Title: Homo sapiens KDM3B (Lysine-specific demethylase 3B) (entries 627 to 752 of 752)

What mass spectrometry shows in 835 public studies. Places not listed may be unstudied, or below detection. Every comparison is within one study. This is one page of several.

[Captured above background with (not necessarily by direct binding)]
* BirA*-CoREST1 pull-down vs BirA*-NLS [streptavidin pull-downs from human HEK293T cells transiently expressing BirA* fusion proteins]: 2.2× (n=3)
* ZBTB11-GFP pull-down vs GFP alone [anti-GFP chromatin pull-downs from human HEK293T cells with doxycycline-induced GFP-tagged protein]: quantified only in ZBTB11-GFP (n=2)
* GFP-TRIB2 pull-down vs GFP alone [anti-GFP pull-downs from human HEK293T cells transiently expressing GFP-fusion proteins]: 3.9× (n=3)
* TurboID-FOXI1 pull-down vs TurboID alone [streptavidin pull-downs from human 293T cells expressing TurboID]: 8× (n=3)
* TurboID-FOXN4 pull-down vs TurboID alone [streptavidin pull-downs from human 293T cells expressing TurboID]: 21× (n=3)
* TRMT112-BirA* pull-down vs BirA* alone [BioID streptavidin pull-downs from human HEK293T cells]: 2.9× (n=5)
* ZNF746 miniTurbo pull-down (DMSO) vs NLS-miniTurbo control [streptavidin pull-downs of biotinylated proteins from human HEK293T cells expressing miniTurbo fusions]: 3.5× (n=3)
* Af1521 beads vs empty beads, with macrodomain 1 mutant PARP14 expressed [Af1521 macrodomain pull-downs from human HEK293T cells expressing YFP-PARP14 vs empty control-bead pull-downs from human HEK293T cells expressing YFP-PARP14]: 2× (n=5, technical repeats)
* APEX2-lamin A fusion vs free APEX2 [streptavidin pull-downs of biotinylated proteins from live human HEK293T cells expressing APEX2 constructs]: 2.1× (n=4)
* MYB ChIP vs IgG ChIP, both DMSO-treated [ChIP pull-downs of crosslinked chromatin from human Jurkat cells]: 2.6× (n=4)
* IFNAR2-TurboID vs Lyn11-GFP-TurboID, no IFN-α2 [streptavidin pull-downs of biotinylated proteins from human MRC-5/hTERT lung fibroblasts expressing TurboID fusions]: quantified only in IFNAR2 0 min (n=3)
* IFNAR2-TurboID vs Lyn11-GFP-TurboID, both with IFN-α2 for 20 min [streptavidin pull-downs of biotinylated proteins from human MRC-5/hTERT lung fibroblasts expressing TurboID fusions]: quantified only in IFNAR2 20 min (n=3)
* IFNAR2-TurboID vs Lyn11-GFP-TurboID, both with IFN-α2 for 60 min [streptavidin pull-downs of biotinylated proteins from human MRC-5/hTERT lung fibroblasts expressing TurboID fusions]: quantified only in IFNAR2 60 min (n=3)
* IRF9-TurboID vs TurboID-GFP, both with IFN-α2 for 120 min [streptavidin pull-downs of biotinylated proteins from human MRC-5/hTERT lung fibroblasts expressing TurboID fusions]: 3.3× (n=3)
* TYK2-TurboID vs TurboID-GFP-NES, no IFN-α2 [streptavidin pull-downs of biotinylated proteins from human MRC-5/hTERT lung fibroblasts expressing TurboID fusions]: quantified only in TYK2 0 min (n=3)
* C/EBPα p42-BirA vs BirA alone [neutravidin pull-downs of biotinylated proteins from human NB4 cells expressing BirA ligase]: 4× (n=8)
* C/EBPα p30-BirA vs BirA alone [neutravidin pull-downs of biotinylated proteins from human NB4 cells expressing BirA ligase]: 2.8× (n=4)
* EZH2 ProtA-TurboID vs IgG control, after DMSO [human NCI-H69 small cell lung cancer cells]: 2.1× (n=3)
* HILPDA-TurboID pull-down vs NES-TurboID pull-down [streptavidin pull-downs from human RCC4 clear cell renal carcinoma cells expressing TurboID fusions]: 2.3× (n=2)
* NS5 BioID vs negative control [BioID proximity-labelled proteins from human T-REx HEK293 cells]: 3.3× (n=4)
* TurboID-PML wild type vs TurboID alone [streptavidin pull-downs from human U2OS cell lines stably expressing TurboID constructs]: quantified only in PML WT (n=3)
* TurboID-PML 3MAS mutant vs TurboID alone [streptavidin pull-downs from human U2OS cell lines stably expressing TurboID constructs]: quantified only in PML 3MAS (n=3)
* TurboID-PML wild type vs TurboID alone, both with arsenic trioxide [streptavidin pull-downs from human U2OS cell lines stably expressing TurboID constructs]: quantified only in PML WT ATO (n=3)
* YFP-PML pull-down vs wild-type control pull-down, both untreated [anti-GFP nanobody pull-downs from nuclear extracts of human U2OS cells]: 2.9× (n=4)
* YFP-PML pull-down vs wild-type control pull-down, both treated with 1 uM arsenic for 2 h [anti-GFP nanobody pull-downs from nuclear extracts of human U2OS cells]: 3.5× (n=4)
* myc-BirA*-TLE1 proximity labelling vs myc-BirA* alone [streptavidin pull-downs from human U2OS cells expressing myc-BirA* constructs]: 2× (n=2)
* myc-BirA*-TLE3 proximity labelling vs myc-BirA* alone [streptavidin pull-downs from human U2OS cells expressing myc-BirA* constructs]: 2.2× (n=2)
* SUMO2/3 pull-down vs IgG control pull-down, vehicle-treated [RIME chromatin pull-downs from human VCaP cells]: 63× (n=3)
* AR pull-down vs normal rabbit serum control pull-down, both with DHT for 2 h [RIME chromatin pull-downs from human VCaP cells]: quantified only in AR DMSO DHT (n=3)

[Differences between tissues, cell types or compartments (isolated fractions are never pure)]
* embryonal carcinoma cells vs foreskin fibroblasts [Homo sapiens]: quantified only in EC cells (n=3)
* blood outgrowth endothelial cells vs umbilical vein endothelial cells, both untreated [Homo sapiens]: 1.8× lower (n=3)
* cortical plate vs ventricular zone [microdissected layers of human developing neocortex]: 2.3× lower (n=4, technical repeats)
* embryonic stem cells vs foreskin fibroblasts [Homo sapiens]: quantified only in hESCs (n=3)
* fibroblasts vs iPSCs [Homo sapiens]: 2× lower (n=3)
* foreskin fibroblasts vs H9 embryonic stem cells [Homo sapiens]: 1.5× lower (n=3)
* foreskin fibroblasts vs HS980 embryonic stem cells [Homo sapiens]: 1.5× lower (n=3)
* nuclear fraction vs cytoplasmic fraction [Homo sapiens HEK293F cells]: 3.5× higher (n=4)
* microsomes vs cell lysate [human HEK293T cells expressing cleavable epitope-tagged REEP5]: 1.5× lower (n=3)
* HUVECs vs iPSCs [Homo sapiens]: 2× lower (n=3)
* CD44-negative GLAST-negative oligodendrocyte-like cells vs CD44-positive GLAST-positive astrocyte-like cells [sorted cells of the IDH1-mutant astrocytoma-derived line LGG275 after growth factor withdrawal]: 1.5× higher (n=3)
* liver sinusoidal endothelial cells vs hepatocytes [Homo sapiens]: 3.5× higher (n=3)
* nucleus vs cytosol [human neural stem cells]: 1.8× lower (n=4)
* hSYN1::dTomato+ neurons vs SOX2::EGFP+ progenitors at day 60 [Homo sapiens]: 1.5× lower (n=3)
* hSYN1::dTomato+ neurons vs SOX2::EGFP+ progenitors at day 90 [Homo sapiens]: 1.5× lower (n=3)
* RKO cells vs iPSCs [Homo sapiens]: 1.3× lower (n=3)

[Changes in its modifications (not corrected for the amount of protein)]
* K1757 acetylation (Q7LBC6): HDAC3 knockout with catalytically inactive HDAC3 vs wild type [human HAP1 cells]: 1.3× higher (n=3)
* K300 acetylation (Q7LBC6): HDAC3 knockout with catalytically inactive HDAC3 vs wild type [human HAP1 cells]: 1.4× higher (n=3)
* K795 acetylation (Q7LBC6): MS-275 (3 µM, 24 h) vs untreated [human HAP1 cells]: 1.4× lower (n=3)
* S1251 phosphorylation (Q7LBC6): 10% serum (10 min) vs untreated [human ML-1 cells]: 34× higher (n=4)
* S1253 phosphorylation (Q7LBC6): HBSS starvation (1 h) vs fed DMEM [human A549 cells]: 1.8× higher (n=6)
* S1253 phosphorylation (Q7LBC6): 10% serum (10 min) vs untreated [human BT-474 cells]: 5.5× higher (n=4)
* S1253 phosphorylation (Q7LBC6): 10% serum (10 min) vs untreated [human ML-1 cells]: 2.8× higher (n=4)
* S1253 phosphorylation (Q7LBC6): vvDD-IL2 vaccinia virus infection vs mock [human PANC-1 pancreatic carcinoma cells]: 1.4× higher (n=4)
* S1253 phosphorylation (Q7LBC6): DYRK1B-SFB overexpression (doxycycline, 36 h) vs DYRK1B control line [human RPE1 epithelial cells]: 1.3× higher (n=2)
* S1253 phosphorylation (Q7LBC6): 4 days vs 0 min of differentiation [human pluripotent stem cells differentiating into cerebral organoids]: 1.3× higher (n=4)
* S1253 phosphorylation (Q7LBC6): 8 days vs 0 min of differentiation [human pluripotent stem cells differentiating into cerebral organoids]: 1.4× higher (n=4)
* S278 phosphorylation (Q7LBC6): 30 min anti-IgM stimulation vs unstimulated, both with DMSO solvent [human BL-2 Burkitt lymphoma cells]: 5.2× higher (n=2)
* S278 phosphorylation (Q7LBC6): vvDD-IL2 vaccinia virus infection vs mock [human PANC-1 pancreatic carcinoma cells]: 1.6× higher (n=4)
* S278 phosphorylation (Q7LBC6): okadaic acid vs untreated [human retinal pigment epithelial cells]: 2.8× higher (n=3)
* S289 phosphorylation (Q7LBC6): 30 min anti-IgM stimulation vs unstimulated, both with DMSO solvent [human BL-2 Burkitt lymphoma cells]: 3.3× higher (n=2)
* S289 phosphorylation (Q7LBC6): MRTX1257 (24 h) vs DMSO [human NCI-H358 lung cancer cells]: 2.3× lower (n=4)
* S289 phosphorylation (Q7LBC6): MRTX1257 (24 h) vs DMSO [human MIA PaCa-2 pancreatic cancer cells]: 1.6× lower (n=4)
* S289 phosphorylation (Q7LBC6): brigatinib (2.5 µM, 24 h) vs untreated [human OVCAR-8 ovarian cancer cells]: 1.8× lower (n=3)
* S289 phosphorylation (Q7LBC6): vvDD-IL2 vaccinia virus infection vs mock [human PANC-1 pancreatic carcinoma cells]: 1.9× higher (n=4)
* S289 phosphorylation (Q7LBC6): USP7 inhibitor (2 h) vs untreated [human retinal pigment epithelial cells]: 1.7× lower (n=3)
* S289 phosphorylation (Q7LBC6): USP7 inhibitor (4 h) vs untreated [human retinal pigment epithelial cells]: 1.9× lower (n=2)
* S289 phosphorylation (Q7LBC6): DYRK1B-SFB overexpression (doxycycline, 36 h) vs DYRK1B control line [human RPE1 epithelial cells]: 1.4× lower (n=2)
* S289 phosphorylation (Q7LBC6): DYRK1A(WT)-SFB overexpression vs parental [human RPE-1 retinal pigment epithelial cells]: 1.9× lower (n=4)
* S289 phosphorylation (Q7LBC6): kinase-dead DYRK1A(K188R)-SFB vs wild-type DYRK1A-SFB overexpression [human RPE-1 retinal pigment epithelial cells]: 2.1× higher (n=4)
* S289 phosphorylation (Q7LBC6): SCF (8 min) vs untreated [human skin-derived mast cells cultured from skin]: quantified only in SCF 8 min (n=3)
* S289 phosphorylation (Q7LBC6): SCF (30 min) vs untreated [human skin-derived mast cells cultured from skin]: quantified only in SCF 30 min (n=3)
* S289 phosphorylation (Q7LBC6): SCF (8 min) vs untreated [human skin-derived mast cells cultured from foreskin tissue]: quantified only in SCF 8 min (n=3)
* S289 phosphorylation (Q7LBC6): SCF (30 min) vs untreated [human skin-derived mast cells cultured from foreskin tissue]: quantified only in SCF 30 min (n=3)
* S289 phosphorylation (Q7LBC6): MRTX1257 (24 h) vs DMSO [human SW837 colorectal cancer cells]: 1.5× lower (n=4)
* S289 phosphorylation (Q7LBC6): MRTX1257 (72 h) vs DMSO [human SW837 colorectal cancer cells]: 1.7× lower (n=4)
* S289 phosphorylation (Q7LBC6): lipid-tethered Siglec-9 glycopolypeptide vs vehicle, both with LPS for 5 min [CMAS knockout THP-1 macrophages stimulated with LPS]: 2.3× higher (n=3)
* S291 phosphorylation (Q7LBC6): brigatinib (2.5 µM, 24 h) vs untreated [human OVCAR-8 ovarian cancer cells]: 2.9× lower (n=3)
* S314 phosphorylation (Q7LBC6): 30 min anti-IgM stimulation vs unstimulated, both with DMSO solvent [human BL-2 Burkitt lymphoma cells]: 1.4× lower (n=2)
* S314 phosphorylation (Q7LBC6): DYRK1B-SFB overexpression (doxycycline, 36 h) vs DYRK1B control line [human RPE1 epithelial cells]: 1.4× lower (n=2)
* S314 phosphorylation (Q7LBC6): 4 days vs 0 min of differentiation [human pluripotent stem cells differentiating into cerebral organoids]: 1.3× higher (n=4)
* S320 phosphorylation (Q7LBC6): 8 days vs 0 min of differentiation [human pluripotent stem cells differentiating into cerebral organoids]: 1.6× higher (n=4)
* S647 phosphorylation (Q7LBC6): 10% serum (10 min) vs untreated [human MIA PaCa-2 cells]: 36× lower (n=4)
* S727 phosphorylation (Q7LBC6): cisplatin for 24 h vs untreated, V5 control cells [human OVCAR5 ovarian cancer cells]: 6.8× higher (n=4)
* S727 phosphorylation (Q7LBC6): cisplatin for 24 h vs untreated, V5-CT45 cells [human OVCAR5 ovarian cancer cells]: 4.8× higher (n=4)
* S744 phosphorylation (Q7LBC6): cisplatin for 24 h vs untreated, V5 control cells [human OVCAR5 ovarian cancer cells]: 3.5× higher (n=4)
* S744 phosphorylation (Q7LBC6): cisplatin for 24 h vs untreated, V5-CT45 cells [human OVCAR5 ovarian cancer cells]: 3.3× higher (n=4)
* S766 phosphorylation (Q7LBC6): 10% serum (10 min) vs untreated [human BT-474 cells]: 230× higher (n=4)
* S766 phosphorylation (Q7LBC6): 10% serum (10 min) vs untreated [human cardiac myocytes (HCM) in culture]: 4.3× higher (n=4)
* S766 phosphorylation (Q7LBC6): 10% serum (10 min) vs untreated [human ML-1 cells]: 4.1× higher (n=4)
* S773 phosphorylation (Q7LBC6): 10% serum (10 min) vs untreated [human MIA PaCa-2 cells]: 21× lower (n=4)
* S773 phosphorylation (Q7LBC6): LB-100 (4 µM, 12 h) vs untreated [human SW-480 colorectal adenocarcinoma cells]: 2× higher (n=4)
* S778 phosphorylation (Q7LBC6): 10% serum (10 min) vs untreated [human DLD-1 cells]: 140× lower (n=4)
* S779 phosphorylation (Q7LBC6): 10% serum (10 min) vs untreated [human BT-474 cells]: 5.2× higher (n=4)
* S779 phosphorylation (Q7LBC6): 10% serum (10 min) vs untreated [human cardiac myocytes (HCM) in culture]: 13× higher (n=4)
* S779 phosphorylation (Q7LBC6): 10% serum (10 min) vs untreated [human DLD-1 cells]: 8.4× higher (n=4)
* S779 phosphorylation (Q7LBC6): 10% serum (10 min) vs untreated [human HaCaT cells]: 4.4× higher (n=4)
* S779 phosphorylation (Q7LBC6): 10% serum (10 min) vs untreated [human HepG2 cells]: 2.3× higher (n=4)
* S779 phosphorylation (Q7LBC6): 10% serum (10 min) vs untreated [human ML-1 cells]: 7.7× higher (n=4)
* S779 phosphorylation (Q7LBC6): cisplatin for 24 h vs untreated, V5-CT45 cells [human OVCAR5 ovarian cancer cells]: quantified only in CT45 cisplatin 24h (n=4)
* S798 phosphorylation (Q7LBC6): 30 min anti-IgM stimulation vs unstimulated, both with DMSO solvent [human BL-2 Burkitt lymphoma cells]: 3.1× higher (n=2)
* S798 phosphorylation (Q7LBC6): 10% serum (10 min) vs untreated [human BT-474 cells]: 4.3× higher (n=4)
* S798 phosphorylation (Q7LBC6): 10% serum (10 min) vs untreated [human cardiac myocytes (HCM) in culture]: 6.7× higher (n=4)
* S798 phosphorylation (Q7LBC6): 10% serum (10 min) vs untreated [human DLD-1 cells]: 6.5× higher (n=4)
* S798 phosphorylation (Q7LBC6): 10% serum (10 min) vs untreated [human HaCaT cells]: 5.5× higher (n=4)
* S798 phosphorylation (Q7LBC6): glucagon vs vehicle [human hepatocellular carcinoma cells, phosphopeptide-enriched]: 4.7× higher (n=4)
* S798 phosphorylation (Q7LBC6): activation for 15 min vs unstimulated [human Jurkat T cells]: 2.6× higher (n=3)
* S798 phosphorylation (Q7LBC6): 10% serum (10 min) vs untreated [human MIA PaCa-2 cells]: 2.2× higher (n=4)
* S798 phosphorylation (Q7LBC6): 10% serum (10 min) vs untreated [human ML-1 cells]: 2.1× higher (n=4)
* S798 phosphorylation (Q7LBC6): lapatinib (24 h) vs DMSO [human OE19 oesophageal adenocarcinoma cells]: 2.3× higher (n=3)
* S798 phosphorylation (Q7LBC6): vvDD-IL2 vaccinia virus infection vs mock [human PANC-1 pancreatic carcinoma cells]: 2.3× higher (n=4)
* S798 phosphorylation (Q7LBC6): USP7 inhibitor (2 h) vs untreated [human retinal pigment epithelial cells]: 1.6× higher (n=3)
* S798 phosphorylation (Q7LBC6): USP7 inhibitor (4 h) vs untreated [human retinal pigment epithelial cells]: 1.5× higher (n=2)
* S798 phosphorylation (Q7LBC6): okadaic acid vs untreated [human retinal pigment epithelial cells]: 2× higher (n=3)
* S798 phosphorylation (Q7LBC6): DYRK1B-SFB overexpression (doxycycline, 36 h) vs DYRK1B control line [human RPE1 epithelial cells]: 1.5× higher (n=2)
* S798 phosphorylation (Q7LBC6): additional 10% serum (10 min) vs untreated [human SU-DHL-4 cells]: 1.8× higher (n=4)
* S798 phosphorylation (Q7LBC6): lipid-tethered Siglec-9 glycopolypeptide vs vehicle, both with LPS for 5 min [CMAS knockout THP-1 macrophages stimulated with LPS]: 3× higher (n=3)
* T1270 phosphorylation (Q7LBC6): bFGF (50 ng/ml, 5 min) vs PBS, both with DMSO pretreatment [human D425 medulloblastoma cells]: 1.5× higher (n=3)
* T1270 phosphorylation (Q7LBC6): bFGF (50 ng/ml, 5 min) vs PBS, both with Prostetin pretreatment [human D425 medulloblastoma cells]: 1.6× higher (n=3)
* T1307 phosphorylation (Q7LBC6): 10% serum (10 min) vs untreated [human BT-474 cells]: 17× higher (n=4)
* T1307 phosphorylation (Q7LBC6): 10% serum (10 min) vs untreated [human DLD-1 cells]: 5.9× higher (n=4)
* T1307 phosphorylation (Q7LBC6): 10% serum (10 min) vs untreated [human HaCaT cells]: 8.5× higher (n=4)
* T1307 phosphorylation (Q7LBC6): USP7 inhibitor (2 h) vs untreated [human retinal pigment epithelial cells]: 1.6× higher (n=3)
* T1307 phosphorylation (Q7LBC6): USP7 inhibitor (4 h) vs untreated [human retinal pigment epithelial cells]: 3× higher (n=2)
* T1307 phosphorylation (Q7LBC6): okadaic acid vs untreated [human retinal pigment epithelial cells]: 1.7× higher (n=3)
* T1311 phosphorylation (Q7LBC6): 10% serum (10 min) vs untreated [human BT-474 cells]: 8.1× lower (n=4)
* T614 phosphorylation (Q7LBC6): 10% serum (10 min) vs untreated [human BT-474 cells]: 2× higher (n=4)